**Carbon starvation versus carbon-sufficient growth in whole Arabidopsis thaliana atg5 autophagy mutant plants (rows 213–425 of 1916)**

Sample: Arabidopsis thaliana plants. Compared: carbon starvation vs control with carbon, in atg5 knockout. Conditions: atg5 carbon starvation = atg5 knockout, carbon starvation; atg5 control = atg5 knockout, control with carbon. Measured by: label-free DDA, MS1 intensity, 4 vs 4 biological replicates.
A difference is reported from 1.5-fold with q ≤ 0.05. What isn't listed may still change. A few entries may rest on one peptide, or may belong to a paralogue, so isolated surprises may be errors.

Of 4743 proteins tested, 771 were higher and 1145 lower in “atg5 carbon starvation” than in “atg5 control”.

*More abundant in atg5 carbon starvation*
Kunitz trypsin inhibitor 4 (KTI4) [8.5×, 4/4 agree, q=8e-07]
AT4g27310/M4I22_120 (At1g13990) [8.5×, 4/4 agree, q=0.0001]
Uncharacterized protein At4g31340 (At4g31340) [8.4×, 4/4 agree, q=3e-06]
CAP160 protein (At4g25580) [8.4×, 4/4 agree, q=3e-06]
Berberine bridge enzyme-like 8 (At1g30700) [8.3×, 4/4 agree, q=3e-07]
2-oxoadipate dioxygenase/decarboxylase, chloroplastic (At1g07040) [8.3×, 4/4 agree, q=4e-09]
Alpha-L-arabinofuranosidase 1 (ASD1) [8.2×, 4/4 agree, q=2e-08]
Acyl carrier protein 1, chloroplastic (ACP1) [8×, 4/4 agree, q=2e-05]
UDP-glycosyltransferase 85A1 (UGT85A1) [7.9×, 4/4 agree, q=9e-08]
Alpha-aminoadipic semialdehyde synthase (LKR/SDH) [7.7×, 4/4 agree, q=3e-08]
Inositol oxygenase 2 (MIOX2) [7.7×, 4/4 agree, q=4e-06]
NEW ENHANCER of ROOT DWARFISM1 (At3g51050) [7.7×, 4/4 agree, q=5e-05]
Extradiol ring-cleavage dioxygenase (LIGB) [7.5×, 4/4 agree, q=5e-06]
Sphingosine-1-phosphate lyase (DPL1) [7.4×, 4/4 agree, q=8e-07]
Alpha/beta-Hydrolases superfamily protein (At4g15955) [7.1×, 4/4 agree, q=0.0009]
Soluble inorganic pyrophosphatase 3 (PPA3) [7×, 4/4 agree, q=0.0004]
Pyruvate, phosphate dikinase 1, chloroplastic (PPDK) [6.9×, 4/4 agree, q=4e-09]
Inactive beta-amylase 9 (BAM9) [6.9×, 4/4 agree, q=0.0001]
Beta-D-xylosidase 1 (BXL1) [6.7×, 4/4 agree, q=5e-07]
CASP-like protein 1D1 (At4g15610) [6.6×, 4/4 agree, q=3e-07]
Cysteine/Histidine-rich C1 domain family protein (At5g43520) [6.5×, 4/4 agree, q=3e-06]
Uncharacterized protein (At2g10615) [6.3×, 4/4 agree, q=4e-07]
Chaperone protein ClpD, chloroplastic (CLPD) [6.3×, 4/4 agree, q=4e-07]
Probable 6-phosphogluconolactonase 4 (PGL4) [6.2×, 4/4 agree, q=0.004]
Homocysteine S-methyltransferase 3 (HMT3) [6.1×, 4/4 agree, q=2e-07]
Aldehyde dehydrogenase family 7 member B4 (ALDH7B4) [6×, 4/4 agree, q=2e-09]
Callose synthase 10 (CALS10) [6×, 4/4 agree, q=9e-06]
Probable pectinesterase/pectinesterase inhibitor 17 (PME17) [5.9×, 4/4 agree, q=1e-07]
Persulfide dioxygenase ETHE1 homolog, mitochondrial (GLY3) [5.9×, 4/4 agree, q=8e-08]
Cytochrome P450 71A20 (CYP71A20) [5.9×, 4/4 agree, q=0.002]
Probable cysteine protease RD21C (RD21C) [5.8×, 4/4 agree, q=5e-08]
Beta carbonic anhydrase 6, mitochondrial (BCA6) [5.7×, 4/4 agree, q=8e-05]
Glycerophosphodiester phosphodiesterase GDPD2 (GDPD2) [5.7×, 4/4 agree, q=0.001]
HYPOXIA RESPONSE UNKNOWN PROTEIN 54 (At4g27450) [5.7×, 4/4 agree, q=2e-08]
Peroxisomal membrane 22 kDa (Mpv17/PMP22) family protein (At5g19750) [5.7×, 4/4 agree, q=0.0001]
AT5G40690 protein (At5g40690) [5.6×, 4/4 agree, q=1e-08]
Ubiquitin carboxyl-terminal hydrolase-related protein (At3g47890) [5.4×, 4/4 agree, q=0.002]
RNA-binding ASCH domain protein (At2g43465) [5.4×, 4/4 agree, q=2e-05]
Bifunctional UDP-glucose 4-epimerase and UDP-xylose 4-epimerase 1 (UGE1) [5.4×, 4/4 agree, q=2e-09]
DOUBLE HYBRID PROLINE-RICH PROTEIN 1 (At4g22470) [5.3×, 4/4 agree, q=6e-05]
GPN-loop GTPase QQT2 (QQT2) [5.3×, 4/4 agree, q=3e-06]
cytoplasmic tRNA export protein (At2g40730) [5.2×, 4/4 agree, q=0.04]
Pyridoxamine 5'-phosphate oxidase family protein (At2g04690) [5.2×, 4/4 agree, q=5e-08]
Pathogenesis-related protein 1 (At4g33720) [5.1×, 4/4 agree, q=0.002]
Ubiquitin-like modifier-activating enzyme atg7 (ATG7) [4.9×, 4/4 agree, q=5e-08]
cytochrome P450, family 77, subfamily A, polypeptide 5 pseudogene (At3g18270) [4.9×, 3/3 agree, q=8e-05]
Xylose isomerase (XYLA) [4.9×, 4/4 agree, q=4e-09]
RGA Target 1 (At1g19530) [4.8×, 4/4 agree, q=0.0003]
AT5G47860.1 [4.7×, 4/4 agree, q=4e-05]
Dormancy-associated protein 1 (DRM1) [4.7×, 4/4 agree, q=0.0003]
Histone acetyltransferase HAC5 (HAC5) [4.6×, 4/4 agree, q=4e-06]
TolB protein-like protein (At4g01870) [4.6×, 4/4 agree, q=2e-08]
Protein-L-isoaspartate O-methyltransferase 1 (PIMT1) [4.6×, 4/4 agree, q=2e-05]
Guanosine deaminase (GSDA) [4.6×, 4/4 agree, q=2e-08]
1,4-dihydroxy-2-naphthoyl-CoA thioesterase 1 (DHNAT1) [4.4×, 4/4 agree, q=9e-07]
Vacuolar-processing enzyme gamma-isozyme (At4g32940) [4.3×, 4/4 agree, q=0.0004]
Transferring glycosyl group transferase (AT3G23760.1) [4.1×, 4/4 agree, q=3e-05]
4-hydroxyphenylpyruvate dioxygenase (HPD) [4.1×, 4/4 agree, q=2e-06]
Probable alpha,alpha-trehalose-phosphate synthase [UDP-forming] 9 (TPS9) [4×, 4/4 agree, q=7e-06]
Small COPII coat GTPase SAR1B (SAR1B) [4×, 4/4 agree, q=0.0003]
NADP-dependent malic enzyme 1 (NADP-ME1) [4×, 4/4 agree, q=6e-05]
Ferritin-1, chloroplastic (FER1) [3.9×, 4/4 agree, q=3e-07]
Alpha/beta-Hydrolases superfamily protein (At5g25770) [3.9×, 4/4 agree, q=4e-07]
Protein WEAK CHLOROPLAST MOVEMENT UNDER BLUE LIGHT 1 (WEB1) [3.9×, 4/4 agree, q=2e-07]
DPP6 N-terminal domain-like protein (At1g21680) [3.9×, 4/4 agree, q=0.0001]
AT1G19140.2 [3.9×, 4/4 agree, q=0.01]
soluble epoxide hydrolase (At3g51000) [3.9×, 4/4 agree, q=3e-07]
Thiosulfate sulfurtransferase 18 (STR18) [3.8×, 4/4 agree, q=8e-05]
Cysteine proteinase RD21A (RD21A) [3.8×, 4/4 agree, q=2e-08]
Linoleate 9S-lipoxygenase 1 (LOX1) [3.7×, 4/4 agree, q=3e-06]
Defensin-like protein 205 (At3g05730) [3.7×, 4/4 agree, q=0.0005]
NADPH-dependent aldehyde reductase 2, chloroplastic (ChlADR2) [3.7×, 4/4 agree, q=9e-05]
(thale cress) hypothetical protein (At1g69340) [3.7×, 4/4 agree, q=0.03]
D-ribulose kinase (XK1) [3.6×, 4/4 agree, q=6e-06]
Uncharacterized protein At1g03900 (At1g03900) [3.6×, 3/3 agree, q=0.0001]
ABC transporter G family member 38 (ABCG38) [3.6×, 4/4 agree, q=6e-06]
(thale cress) hypothetical protein (At3g60260) [3.6×, 4/4 agree, q=0.0001]
Glutamate dehydrogenase 2 (GDH2) [3.5×, 4/4 agree, q=9e-09]
Methylcrotonoyl-CoA carboxylase beta chain, mitochondrial (MCCB) [3.5×, 4/4 agree, q=2e-08]
Gamma carbonic anhydrase-like 2, mitochondrial (GAMMACAL2) [3.4×, 4/4 agree, q=0.003]
Methylmalonate-semialdehyde dehydrogenase [acylating], mitochondrial (ALDH6B2) [3.4×, 4/4 agree, q=2e-08]
Monooxygenase 2 (MO2) [3.4×, 4/4 agree, q=0.04]
GDSL esterase/lipase At1g28650 (At1g28650) [3.4×, 4/4 agree, q=0.006]
UDP-glycosyltransferase 75D1 (UGT75D1) [3.4×, 4/4 agree, q=8e-06]
soluble epoxide hydrolase (At4g02340) [3.4×, 4/4 agree, q=3e-05]
Choline/ethanolaminephosphotransferase 1 (AAPT1) [3.3×, 4/4 agree, q=0.0003]
QWRF motif-containing protein 3 (QWRF3) [3.3×, 4/4 agree, q=5e-05]
Gamma-tubulin complex component 2 (GCP2) [3.3×, 4/4 agree, q=0.0005]
Ketose-bisphosphate aldolase class-II family protein (At1g18270) [3.3×, 4/4 agree, q=4e-08]

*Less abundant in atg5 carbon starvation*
Antitermination NusB domain-containing protein (At4g26370) [12×, 4/4 agree, q=1e-06]
PsbP domain-containing protein 1, chloroplastic (PPD1) [12×, 4/4 agree, q=1e-05]
Microtubule-associated protein TORTIFOLIA1 (TOR1) [12×, 4/4 agree, q=0.0005]
Transcription termination factor MTERF6, chloroplastic/mitochondrial (MTERF6) [12×, 4/4 agree, q=4e-05]
Microtubule-associated protein 70-2 (MAP70.2) [11×, 4/4 agree, q=4e-07]
Uncharacterized protein At3g49140 (At3g49140) [11×, 4/4 agree, q=2e-05]
Galactinol synthase 2 (GOLS2) [11×, 2/2 agree, q=0.0004]
Protein WHAT'S THIS FACTOR 1 homolog, chloroplastic (At4g01037) [11×, 3/3 agree, q=6e-07]
AT5G54370.1 [11×, 4/4 agree, q=4e-05]
Uncharacterized oxidoreductase At1g06690, chloroplastic (At1g06690) [10×, 4/4 agree, q=7e-05]
MALE FERTILITY-ASSOCIATED ZINC FINGER PROTEIN 1 (AT5G15480.1) [10×, 4/4 agree, q=3e-07]
Branched-chain-amino-acid aminotransferase-like protein 1 (At3g05190) [10×, 3/3 agree, q=0.005]
G-type lectin S-receptor-like serine/threonine-protein kinase At1g11330 (At1g11330) [10×, 4/4 agree, q=0.0002]
Methylthioalkylmalate synthase 1, chloroplastic (MAM1) [10×, 4/4 agree, q=7e-09]
Uncharacterized protein (At3g09860) [10×, 4/4 agree, q=5e-05]
Thylakoid lumenal 19 kDa protein, chloroplastic (At3g63540) [9.9×, 4/4 agree, q=0.0001]
Rho-N domain-containing protein 1, chloroplastic (RHON1) [9.8×, 4/4 agree, q=2e-06]
Heat shock 70 kDa protein BIP3 (BIP3) [9.8×, 3/3 agree, q=0.02]
Pentatricopeptide repeat-containing protein MRL1, chloroplastic (MRL1) [9.8×, 3/3 agree, q=0.0007]
Glycine-rich RNA-binding protein 4, mitochondrial (RBG4) [9.7×, 4/4 agree, q=9e-06]
YTH domain-containing protein ECT2 (ECT2) [9.7×, 4/4 agree, q=1e-08]
embryo defective 1067, 2' tRNA phosphotransferase (At2g45330) [9.6×, 4/4 agree, q=0.0007]
3-ketoacyl-CoA synthase 6 (CUT1) [9.5×, 4/4 agree, q=0.0001]
HXXXD-type acyl-transferase family protein (At5g02890) [9.4×, 4/4 agree, q=2e-05]
Heterodimeric geranylgeranyl pyrophosphate synthase small subunit, chloroplastic (GGR) [9.3×, 4/4 agree, q=3e-06]
YTH domain-containing protein ECT3 (ECT3) [9.2×, 4/4 agree, q=8e-07]
GBF-interacting protein 1 N-terminal domain-containing protein (At3g13990) [9.1×, 4/4 agree, q=4e-05]
Phosphomethylpyrimidine synthase, chloroplastic (THIC) [9×, 4/4 agree, q=9e-09]
Uncharacterized protein At3g08030 (At3g08030) [9×, 4/4 agree, q=1e-08]
L-tryptophan--pyruvate aminotransferase 1 (TAA1) [9×, 2/2 agree, q=0.0004]
Alpha-1,6-mannosyl-glycoprotein 2-beta-N-acetylglucosaminyltransferase (At1g45150) [8.9×, 4/4 agree, q=0.004]
Proteinaceous RNase P 1, chloroplastic/mitochondrial (PRORP1) [8.8×, 4/4 agree, q=0.007]
Cysteine protease XCP2 (XCP2) [8.7×, 4/4 agree, q=6e-06]
Non-classical arabinogalactan protein 31 (AGP31) [8.7×, 4/4 agree, q=2e-06]
Ferredoxin C 2, chloroplastic (FDC2) [8.7×, 4/4 agree, q=6e-07]
Alpha-L-fucosidase 2 (FUC95A) [8.6×, 4/4 agree, q=0.0002]
Methyl-CpG-binding domain-containing protein 11 (MBD11) [8.5×, 2/2 agree, q=0.04]
Uncharacterized protein At5g46420 (At5g46420) [8.5×, 4/4 agree, q=0.0004]
Chaperone protein dnaJ A6, chloroplastic (DJA6) [8.4×, 4/4 agree, q=0.003]
Lon domain-containing protein 1 (AT1G19740.1) [8.3×, 4/4 agree, q=2e-05]
DUF1995 domain protein, putative (DUF1995) (At5g27560) [8.3×, 4/4 agree, q=8e-07]
N-lysine methyltransferase (At1g35780) [8.2×, 4/4 agree, q=6e-06]
Pentatricopeptide repeat-containing protein At5g46580, chloroplastic (At5g46580) [8.2×, 4/4 agree, q=1e-06]
Probable methyltransferase PMT20 (At1g31850) [8.1×, 4/4 agree, q=0.0001]
EMBRYO DEFECTIVE 2444 (At2g18510) [8.1×, 4/4 agree, q=4e-06]
Magnesium-chelatase subunit ChlI-2, chloroplastic (CHLI2) [8.1×, 4/4 agree, q=2e-07]
Magnesium-chelatase subunit ChlH, chloroplastic (CHLH) [8×, 4/4 agree, q=4e-07]
Probable plastid-lipid-associated protein 8, chloroplastic (PAP8) [8×, 4/4 agree, q=8e-06]
Methionine aminotransferase BCAT4 (BCAT4) [8×, 4/4 agree, q=4e-07]
Peptide methionine sulfoxide reductase B7 (MSRB7) [7.6×, 3/3 agree, q=0.04]
Translocase of chloroplast 33, chloroplastic (TOC33) [7.6×, 4/4 agree, q=1e-07]
Thylakoid lumenal 15.0 kDa protein 2, chloroplastic (At5g52970) [7.6×, 4/4 agree, q=2e-05]
Oxygen-evolving enhancer protein 3-2, chloroplastic (PSBQ2) [7.6×, 4/4 agree, q=2e-06]
Nitrate reductase [NADH] 1 (NIA1) [7.5×, 4/4 agree, q=2e-09]
HnRNP-like protein (At4g26650) [7.5×, 4/4 agree, q=5e-05]
overly zinc sensitive3 (At2g20330) [7.5×, 4/4 agree, q=9e-05]
Protein BOLA1, chloroplastic (BOLA1) [7.3×, 4/4 agree, q=0.005]
Monosaccharide-sensing protein 1 (MSSP1) [7.3×, 2/2 agree, q=0.001]
Cytoplasmic 60S subunit biogenesis factor REI1 homolog 2 (REIL2) [7.2×, 2/2 agree, q=0.001]
E3 ubiquitin-protein ligase RING1-like (At3g19950) [7.2×, 4/4 agree, q=0.009]
Magnesium protoporphyrin IX methyltransferase, chloroplastic (CHLM) [7.1×, 4/4 agree, q=3e-07]
Chromatin structure-remodeling complex protein SYD (SYD) [7.1×, 4/4 agree, q=8e-06]
Protein ACTIVITY OF BC1 COMPLEX KINASE 8, chloroplastic (ABC1K8) [7.1×, 3/3 agree, q=1e-05]
Basic Proline-rich Protein 1 (At2g40070) [7×, 4/4 agree, q=0.003]
rRNA (cytosine-C(5))-methyltransferase NOP2C (NOP2C) [6.9×, 2/2 agree, q=0.0009]
COP1-interactive protein 1 (CIP1) [6.8×, 4/4 agree, q=0.0002]
Ribosome biogenesis protein NOP53 (At2g40430) [6.8×, 2/2 agree, q=4e-05]
At2g32600/T26B15.16 (At2g32600) [6.7×, 3/3 agree, q=0.002]
DUF7725 domain-containing protein (At5g53620) [6.6×, 4/4 agree, q=2e-06]
Mitochondrial import inner membrane translocase subunit TIM23-2 (TIM23-2) [6.6×, 3/3 agree, q=7e-06]
Carboxyl-terminal-processing peptidase 1, chloroplastic (CTPA1) [6.6×, 4/4 agree, q=3e-06]
Defective in cullin neddylation protein (At3g12760) [6.5×, 4/4 agree, q=7e-07]
Histone deacetylase HDT1 (HDT1) [6.5×, 4/4 agree, q=3e-05]
RNA-binding KH domain-containing protein PEPPER (PEP) [6.5×, 3/3 agree, q=5e-05]
DEAD-box ATP-dependent RNA helicase 39 (RH39) [6.5×, 4/4 agree, q=0.0007]
Probable methyltransferase PMT14 (At4g18030) [6.4×, 4/4 agree, q=0.005]
Glutamyl-tRNA reductase 1, chloroplastic (HEMA1) [6.4×, 3/3 agree, q=0.001]
Chlorophyll a-b binding protein CP29.1, chloroplastic (LHCB4.1) [6.3×, 4/4 agree, q=8e-07]
Fructokinase-like 1, chloroplastic (FLN1) [6.3×, 2/2 agree, q=4e-05]
Protein REDUCED CHLOROPLAST COVERAGE 1 (REC1) [6.1×, 4/4 agree, q=3e-07]
Flocculation protein (DUF1296) (At3g07660) [6.1×, 4/4 agree, q=1e-05]
Ubiquitin-conjugating enzyme E2 variant 1A (UEV1A) [6.1×, 4/4 agree, q=6e-05]
LIM domain-containing protein WLIM1 (WLIM1) [6.1×, 4/4 agree, q=6e-06]
AT1G21660 protein (At1g21660) [6×, 4/4 agree, q=1e-05]
At3g15680 (At3g15680) [6×, 4/4 agree, q=2e-05]
CTP synthase 1 (At1g30820) [5.9×, 3/3 agree, q=7e-05]
B4 Raf-like protein kinase (At1g16270) [5.9×, 4/4 agree, q=7e-06]
plant-specific dual-specificity tyrosine phosphorylation-regulated kinase 2A (At1g73460) [5.9×, 3/3 agree, q=0.005]
Protein IWS1 homolog 1 (IWS1) [5.8×, 4/4 agree, q=6e-05]
At3g05570 (At3g05570) [5.8×, 3/3 agree, q=0.003]

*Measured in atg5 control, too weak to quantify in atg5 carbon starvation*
Protein LOW PHOTOSYNTHETIC EFFICIENCY 1, chloroplastic (LPE1) [4/4 replicates]
Elongation factor G-1, mitochondrial (MEFG1) [4/4 replicates]
Heat shock 70 kDa protein 5 (HSP70-5) [4/4 replicates]
Thermospermine synthase ACAULIS5 (ACL5) [4/4 replicates]
tetratricopeptide repeat 3 (At1g04190) [4/4 replicates]
Ubiquitin carboxyl-terminal hydrolase 24 (UBP24) [4/4 replicates]
Auxin efflux carrier component 7 (PIN7) [4/4 replicates]
MITOGEN-ACTIVATED PROTEIN KINASE KINASE KINASE KINASE4, TARGET OF TEMPERATURE3 (At5g14720) [4/4 replicates]
Twinkle homolog protein, chloroplastic/mitochondrial (At1g30680) [4/4 replicates]
ABC transporter G family member 11 (ABCG11) [4/4 replicates]
Alpha/beta-Hydrolases superfamily protein (At3g48410) [4/4 replicates]
Rhodanese-like domain-containing protein 8, chloroplastic (STR8) [4/4 replicates]
Glycine-rich protein 3 (GRP3) [4/4 replicates]
Indole glucosinolate O-methyltransferase 2 (IGMT2) [4/4 replicates]
Putative ripening-related protein-like (At5g59480) [4/4 replicates]
ATP-dependent protease La (LON) domain protein (At1g35340) [4/4 replicates]
Uncharacterized protein (At2g37400) [4/4 replicates]
NUCLEOPORIN 82 (At5g20200) [4/4 replicates]
Exocyst complex component SEC8 (SEC8) [4/4 replicates]
65-kDa microtubule-associated protein 2 (MAP65-2) [4/4 replicates]
GDSL esterase/lipase At2g04570 (At2g04570) [4/4 replicates]
Nudix hydrolase 27, chloroplastic (NUDT27) [4/4 replicates]
tRNA dimethylallyltransferase 9 (IPT9) [4/4 replicates]
Threonylcarbamoyladenosine tRNA methylthiotransferase (At1g72090) [4/4 replicates]
Inner membrane protein ALBINO3, chloroplastic (ALB3) [4/4 replicates]
Ribonuclease E/G-like protein, chloroplastic (RNE) [4/4 replicates]
Callose synthase 1 (CALS1) [4/4 replicates]
(thale cress) hypothetical protein (At5g12120) [4/4 replicates]
Protein transport protein SEC16B homolog (SEC16B) [4/4 replicates]
DEAD-box ATP-dependent RNA helicase 9, mitochondrial (RH9) [4/4 replicates]
B3 domain-containing transcription repressor VAL1 (VAL1) [4/4 replicates]
Transcription initiation factor TFIID subunit 6b (TAF6B) [4/4 replicates]
Nicastrin (At3g52640/At3g52650) [4/4 replicates]
Uncharacterized protein At1g53645 (At1g53645) [4/4 replicates]